== IXL (Intersex-like (Drosophila)), Homo sapiens ==

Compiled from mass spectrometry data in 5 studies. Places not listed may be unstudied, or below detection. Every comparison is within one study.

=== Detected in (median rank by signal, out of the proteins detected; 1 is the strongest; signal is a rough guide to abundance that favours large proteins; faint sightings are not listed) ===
- T2 cells; no. 2400 of 4700 (1 study)
- BT-20 cells; no. 4700 of 8100 (1 study)
- ARPE-19 cells; no. 5200 of 8300 (1 study)
- kidney tubular epithelial cells; no. 5800 of 9200 (1 study)
- MCF7 cells; no. 6000 of 8600 (1 study)